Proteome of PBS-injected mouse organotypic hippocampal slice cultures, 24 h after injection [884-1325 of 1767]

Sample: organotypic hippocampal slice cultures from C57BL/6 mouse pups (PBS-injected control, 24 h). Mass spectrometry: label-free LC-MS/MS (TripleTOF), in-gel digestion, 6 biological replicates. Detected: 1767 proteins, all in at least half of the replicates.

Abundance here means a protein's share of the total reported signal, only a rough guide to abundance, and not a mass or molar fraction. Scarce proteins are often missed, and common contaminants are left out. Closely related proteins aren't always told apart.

Fabp3: 100 ppm; Sdc4: 100 ppm; Llgl1: 100 ppm; Nars1: 100 ppm; Atp2b3: 100 ppm; Gatd3: 100 ppm; Eif3f: 100 ppm, seen in 4 of 6; Phyhip: 100 ppm, seen in 5 of 6; Atp5mk: 100 ppm, seen in 5 of 6; Lmnb1: 100 ppm; Hprt1: 100 ppm; Opcml: 100 ppm, seen in 5 of 6; Dusp3: 100 ppm, seen in 5 of 6; Sncb: 100 ppm; Crk: 100 ppm; RTRAF: 100 ppm, seen in 5 of 6; Akr1b10: 100 ppm; Celf2: 100 ppm.
Gsta4: 100 ppm, seen in 5 of 6; Slc8a2: 99 ppm; Snrpd1: 99 ppm; Cadm4: 99 ppm; Tmx2: 99 ppm; Plxna1: 99 ppm; Grin1: 99 ppm; Bpnt1: 99 ppm; Cdk5: 98 ppm; Nherf1: 98 ppm; Spr: 97 ppm; Uqcrfs1: 97 ppm; Wdr19: 97 ppm, seen in 5 of 6; Get3: 97 ppm; Atic: 97 ppm; Trim3: 96 ppm; Dnaja2: 96 ppm, seen in 5 of 6; Hnrnpa0: 96 ppm.
Gphn: 96 ppm; Grb2: 96 ppm; Rbbp4/Rbbp7: 95 ppm; Serpinh1: 95 ppm; Wars1: 95 ppm, seen in 5 of 6; Ptbp1: 95 ppm; Gripap1: 95 ppm, seen in 4 of 6; Gja1: 94 ppm; Srgap2: 94 ppm; Nme1: 94 ppm, seen in 4 of 6; Tollip: 94 ppm; Scarb2: 94 ppm; Ankfy1: 94 ppm; Vps26b: 93 ppm; Omg: 93 ppm; Cttn: 93 ppm; Clu: 93 ppm, seen in 5 of 6; Trim2: 93 ppm.
Ndufc2: 93 ppm; Padi2: 93 ppm; Lrrc4b: 93 ppm; Arcn1: 93 ppm; Ncan: 92 ppm; Ndufs8: 92 ppm; Gpx1: 92 ppm, seen in 5 of 6; Crot: 91 ppm; Grin2b: 91 ppm; Rab18: 91 ppm; Sec22b: 90 ppm; Psmc4: 90 ppm; H1-3: 90 ppm; Aldh1l2: 90 ppm; Tardbp: 90 ppm, seen in 4 of 6; Hdhd2: 90 ppm; Prkce: 90 ppm; Tmod2: 89 ppm.
Atp5me: 88 ppm; Ptpra: 88 ppm; Eif4g2: 88 ppm; Ociad2: 87 ppm; Aqp4: 87 ppm, seen in 5 of 6; Kalrn: 86 ppm; Lcp1: 86 ppm; Camk1d: 86 ppm; Eif2s3x/Eif2s3y: 86 ppm; Psme1: 86 ppm; Serpind1: 86 ppm; Flnb: 86 ppm; Fyn: 85 ppm; Gmpr: 85 ppm, seen in 5 of 6; Acat2: 85 ppm, seen in 5 of 6; Ncald: 85 ppm, seen in 5 of 6; Rap2b/Rap2a/Rap2c: 84 ppm, seen in 5 of 6; Anp32a: 84 ppm, seen in 5 of 6.
Arhgef7: 84 ppm; Ncstn: 84 ppm; Ppp2r5d: 84 ppm; Diras2: 83 ppm, seen in 5 of 6; Cox6a1: 83 ppm, seen in 5 of 6; Rpl8: 82 ppm; Dhx15: 82 ppm, seen in 5 of 6; Sbf1: 82 ppm, seen in 5 of 6; Kif2a: 82 ppm; Itgav: 82 ppm; Rpl18a: 82 ppm; Mtarc2: 82 ppm, seen in 5 of 6; Dag1: 82 ppm; Ctnnd2: 82 ppm; Rpl36: 81 ppm, seen in 5 of 6; Grk2: 81 ppm, seen in 5 of 6; Aldh1b1: 81 ppm, seen in 5 of 6; Ndufs4: 81 ppm.
Ndufa2: 81 ppm, seen in 5 of 6; Cntnap1: 81 ppm; Negr1: 81 ppm; Lmna: 81 ppm, seen in 5 of 6; Rps27l: 81 ppm; Paics: 80 ppm; Vwa8: 79 ppm; Acadsb: 79 ppm; Prps1/Prps2: 78 ppm; Efhd2: 78 ppm; Kars1: 78 ppm; Syngr3: 78 ppm; Ddt: 77 ppm, seen in 5 of 6; Ndufb5: 77 ppm; Rufy3: 77 ppm; Acot13: 77 ppm; Gspt1: 77 ppm; Huwe1: 77 ppm.
Ilf3: 77 ppm; Srgap3: 77 ppm; Pccb: 76 ppm; Dnpep: 76 ppm; Cst3: 76 ppm; Palm: 76 ppm; Kif1a: 76 ppm; Rdx: 76 ppm; Eci1: 76 ppm; Ranbp1: 76 ppm; Exoc2: 76 ppm; Kcnj10: 76 ppm; Klc1: 76 ppm; Dock9: 75 ppm; Arpc5l: 75 ppm, seen in 5 of 6; Snrpe: 75 ppm, seen in 5 of 6; Park7: 75 ppm, seen in 5 of 6; Ap3b2: 75 ppm.
Psmb7: 75 ppm; Crocc: 75 ppm, seen in 4 of 6; Ermp1: 75 ppm; Ssr4: 74 ppm; Srsf7: 74 ppm; Cab39: 74 ppm; Ppfia3: 74 ppm; Mag: 74 ppm; Aldh18a1: 74 ppm, seen in 5 of 6; Mpst: 74 ppm; Sirpa: 74 ppm; Stmn1: 74 ppm; Hepacam: 74 ppm; Nmt1: 74 ppm; Fmnl2: 73 ppm; Rpl38: 73 ppm; Ecpas: 73 ppm; Pdcd6: 73 ppm, seen in 5 of 6.
Eif3e: 73 ppm; Plxnb2: 73 ppm; Sec23a: 73 ppm; Tomm40: 73 ppm; Snx3: 73 ppm, seen in 5 of 6; Kcnab2: 72 ppm; Srr: 72 ppm; Slc17a7: 72 ppm, seen in 5 of 6; Tnpo1: 72 ppm; Fam162a: 71 ppm; Arhgap1: 71 ppm; Cacna2d3: 71 ppm; Rps21: 71 ppm; Trio: 71 ppm; Map2k1: 70 ppm, seen in 4 of 6; Dnajc5: 70 ppm; Slc2a3: 70 ppm; Pals2: 70 ppm, seen in 5 of 6.
Trappc3: 70 ppm; Rsu1: 70 ppm; Tjp2: 70 ppm, seen in 4 of 6; Sort1: 69 ppm; Rpl19: 69 ppm; Cbs: 69 ppm, seen in 5 of 6; Pde2a: 69 ppm; Eif2s1: 69 ppm; Akap5: 68 ppm; Mtcl3: 68 ppm; Timm44: 68 ppm; Nlgn3: 67 ppm; Psmd7: 67 ppm; Mtco1: 67 ppm, seen in 4 of 6; Sorbs1: 67 ppm, seen in 5 of 6; Rps15: 66 ppm; Prkar2a: 66 ppm; Mat2a: 66 ppm.
Tmem65: 66 ppm; Cox6c: 66 ppm; Pfas: 66 ppm; Psmd5: 66 ppm, seen in 5 of 6; Ak5: 66 ppm; Psap: 66 ppm, seen in 5 of 6; Pacs1: 66 ppm, seen in 4 of 6; Cd81: 65 ppm; G3bp1: 65 ppm, seen in 5 of 6; Mthfd1l: 65 ppm; Sel1l: 65 ppm; Eftud2: 65 ppm; Mapk10/Mapk9: 65 ppm, seen in 5 of 6; Atp1b3: 65 ppm; Epn1: 64 ppm; Myef2: 64 ppm; Cspg4: 64 ppm; Pon2: 64 ppm.
Fis1: 64 ppm; Dbnl: 64 ppm, seen in 5 of 6; Glrx: 64 ppm; Dock4: 64 ppm; Nptx1: 64 ppm; Ppp1cc: 63 ppm; Capg: 63 ppm, seen in 5 of 6; Pgp: 63 ppm; Adss2: 63 ppm, seen in 5 of 6; Csde1: 63 ppm; Cd9: 63 ppm; Enoph1: 63 ppm; Hnrnpf: 62 ppm, seen in 5 of 6; Snta1: 62 ppm; Pafah1b1: 62 ppm; Dnm3: 62 ppm, seen in 5 of 6; Gsto1: 62 ppm; Acad9: 62 ppm, seen in 4 of 6.
Cryab: 62 ppm; Mtch1: 62 ppm, seen in 4 of 6; Dnajc6: 62 ppm; Cap2: 62 ppm, seen in 5 of 6; Ntm: 62 ppm, seen in 5 of 6; Sh3glb2: 61 ppm; Glg1: 61 ppm; Rpl28: 61 ppm, seen in 5 of 6; Cirbp: 61 ppm, seen in 5 of 6; Usp14: 61 ppm; Ndufa12: 61 ppm, seen in 5 of 6; Ppm1e: 61 ppm; Dcx: 60 ppm, seen in 5 of 6; Ptprs: 60 ppm; Hspa1a/Hspa1b: 60 ppm, seen in 5 of 6; Glb1: 60 ppm, seen in 4 of 6; Ndufb6: 60 ppm; Pcyox1: 60 ppm.
Actr3b: 60 ppm; Fkbp2: 60 ppm, seen in 5 of 6; Cox5b: 60 ppm; Entpd2: 59 ppm, seen in 5 of 6; Atp8a1: 59 ppm; Eif3m: 58 ppm; Elavl2/Elavl4: 58 ppm, seen in 5 of 6; Cdc42bpb: 58 ppm; Coro7: 58 ppm; Itm2c: 58 ppm; Oxr1: 58 ppm, seen in 5 of 6; Tmx4: 58 ppm, seen in 5 of 6; Calb2: 58 ppm, seen in 5 of 6; Ech1: 58 ppm; Rps11: 57 ppm, seen in 5 of 6; Cd180: 57 ppm; Plpp3: 57 ppm; Phpt1: 57 ppm.
Drg2: 57 ppm, seen in 3 of 6; Ester hydrolase C11orf54 homolog (Q91V76): 57 ppm; Nono: 56 ppm, seen in 5 of 6; Cstb: 56 ppm, seen in 4 of 6; Hspb6: 56 ppm; Strn: 56 ppm; Bsn: 56 ppm; Mapre3: 56 ppm; Itpr2: 56 ppm; Homer1: 56 ppm, seen in 5 of 6; Htt: 56 ppm, seen in 5 of 6; Rab5c: 55 ppm, seen in 5 of 6; Tagln2: 55 ppm; Gdap1l1: 55 ppm, seen in 4 of 6; Phkb: 55 ppm; Gprin1: 55 ppm; Sf3b3: 55 ppm; Rps5: 55 ppm.
Ccar2: 55 ppm; Slc6a11: 54 ppm, seen in 5 of 6; Surf4: 54 ppm, seen in 5 of 6; Shank2: 54 ppm, seen in 5 of 6; Atp5f1d: 54 ppm; Serbp1: 54 ppm, seen in 5 of 6; Wdr7: 54 ppm; Rhot1: 54 ppm, seen in 5 of 6; Epha4: 54 ppm; Psme2: 54 ppm, seen in 4 of 6; Sorl1: 54 ppm; Kif3b: 54 ppm, seen in 5 of 6; Gfm1: 54 ppm, seen in 5 of 6; Aifm1: 54 ppm; Gnaz: 53 ppm, seen in 5 of 6; Dnaja1: 53 ppm, seen in 5 of 6; Ndrg4: 53 ppm; Dpp3: 53 ppm, seen in 5 of 6.
Sec24c: 53 ppm; S100b: 53 ppm, seen in 5 of 6; Camk2d: 53 ppm, seen in 5 of 6; Gpc1: 53 ppm, seen in 5 of 6; Cbx3: 53 ppm, seen in 4 of 6; Srsf5: 53 ppm, seen in 5 of 6; Pip4k2b: 53 ppm; Lsamp: 53 ppm; Gldc: 52 ppm; Stx12: 52 ppm, seen in 5 of 6; Snap47: 52 ppm, seen in 4 of 6; Acss2: 52 ppm; Nsdhl: 52 ppm, seen in 5 of 6; Ptrh2: 52 ppm, seen in 5 of 6; Arl8b: 51 ppm, seen in 5 of 6; Chchd3: 51 ppm, seen in 5 of 6; Gnai1: 51 ppm; Itsn1: 51 ppm, seen in 4 of 6.
Lasp1: 51 ppm; Ddx6: 51 ppm; Plxnb1: 50 ppm, seen in 5 of 6; Gsr: 50 ppm, seen in 5 of 6; Dync1i2: 50 ppm, seen in 5 of 6; Cpt1a: 50 ppm; Tars1: 50 ppm; Ftl1: 50 ppm; Ddx17: 50 ppm; Mtnd5: 50 ppm, seen in 5 of 6; Nefh: 50 ppm, seen in 5 of 6; Hsdl2: 50 ppm, seen in 5 of 6; Ruvbl1: 49 ppm, seen in 5 of 6; Eloc: 49 ppm, seen in 5 of 6; Pcca: 49 ppm, seen in 5 of 6; Rnh1: 49 ppm, seen in 3 of 6; Usp7: 49 ppm, seen in 5 of 6; Faah: 49 ppm, seen in 5 of 6.
Hgs: 49 ppm; Fermt2: 49 ppm; Anxa7: 49 ppm, seen in 5 of 6; Hnrnph2: 48 ppm, seen in 4 of 6; Chd4/Chd5: 48 ppm; Ppt1: 48 ppm, seen in 5 of 6; Aimp2: 48 ppm; Coasy: 48 ppm, seen in 5 of 6; Nt5c: 48 ppm, seen in 4 of 6; Cnksr2: 47 ppm; Acp1: 47 ppm; Plcd1: 47 ppm; Mlec: 47 ppm, seen in 5 of 6; Plpbp: 46 ppm, seen in 5 of 6; Scamp5: 46 ppm, seen in 5 of 6; Synpo: 46 ppm, seen in 3 of 6; Hip1r: 46 ppm, seen in 5 of 6; Eci2: 46 ppm.
Tpr: 46 ppm, seen in 5 of 6; S100a13: 46 ppm; Camk4: 46 ppm; Washc4: 46 ppm; Gm15800: 46 ppm; Ppp2r5e: 45 ppm, seen in 4 of 6; Plg: 45 ppm, seen in 5 of 6; Anp32e: 45 ppm, seen in 5 of 6; Ubap2l: 45 ppm, seen in 3 of 6; Afg3l2: 45 ppm, seen in 5 of 6; Ube3a: 45 ppm; Abi2: 45 ppm, seen in 4 of 6; Ap1m1: 45 ppm, seen in 5 of 6; App: 45 ppm; Eif5: 45 ppm, seen in 4 of 6; Psd3: 45 ppm, seen in 5 of 6; FAM120A: 45 ppm, seen in 4 of 6; Ogdhl: 45 ppm.
Set: 45 ppm; Tspan7: 45 ppm, seen in 5 of 6; Atad3a: 45 ppm; Cspg5: 45 ppm; Cacybp: 44 ppm, seen in 4 of 6; Nrxn3: 44 ppm; Endod1: 44 ppm; Psip1: 44 ppm, seen in 5 of 6; Adipoq: 44 ppm, seen in 3 of 6; Naxd: 44 ppm; Dad1: 44 ppm; Ndufs5: 44 ppm, seen in 5 of 6; Ergic1: 44 ppm; Mapk3: 43 ppm, seen in 4 of 6; Stat3: 43 ppm, seen in 5 of 6; Arf4: 43 ppm, seen in 5 of 6; Cops8: 43 ppm, seen in 5 of 6; Prkar1a: 43 ppm.
Nudt3: 43 ppm, seen in 4 of 6; Pepd: 43 ppm; Ncs1: 43 ppm, seen in 4 of 6; Prkacb: 43 ppm, seen in 3 of 6; Abhd6: 43 ppm; Chst2: 43 ppm, seen in 4 of 6; Ehd3: 42 ppm, seen in 4 of 6; Snx1: 42 ppm, seen in 3 of 6; Gba1: 42 ppm, seen in 5 of 6; Tmed9: 42 ppm, seen in 5 of 6; Scamp1: 42 ppm, seen in 5 of 6; Ndufb4: 41 ppm, seen in 5 of 6; Dcakd: 41 ppm; Hip1: 41 ppm, seen in 5 of 6; U2af2: 41 ppm, seen in 5 of 6; Aldh9a1: 41 ppm; Git1: 41 ppm, seen in 5 of 6; Rab6a: 41 ppm, seen in 5 of 6.
Serpinb6: 41 ppm; Etfdh: 41 ppm, seen in 5 of 6; Sar1a: 41 ppm, seen in 4 of 6; Cul5: 41 ppm; Myl12b: 40 ppm, seen in 4 of 6; Apex1: 40 ppm, seen in 4 of 6; Septin8: 40 ppm, seen in 3 of 6; Ptk2b: 40 ppm; Prmt1: 40 ppm, seen in 4 of 6; Prkca: 40 ppm; Fam120c: 40 ppm; Nudt21: 39 ppm, seen in 5 of 6; Dynlrb1: 38 ppm, seen in 4 of 6; Pmpca: 38 ppm, seen in 4 of 6; Rab3c: 38 ppm, seen in 5 of 6; Hapln1: 38 ppm; Kbtbd11: 38 ppm, seen in 5 of 6; Cask: 38 ppm, seen in 5 of 6.
Slc2a1: 38 ppm; Htra1: 38 ppm, seen in 4 of 6; Cad: 38 ppm, seen in 5 of 6; Elp1: 38 ppm; Mtdh: 37 ppm, seen in 5 of 6; Lss: 37 ppm, seen in 4 of 6; Bcat1: 37 ppm, seen in 4 of 6; Fads2: 37 ppm, seen in 5 of 6; Picalm: 37 ppm, seen in 4 of 6; Dlg1: 37 ppm, seen in 5 of 6.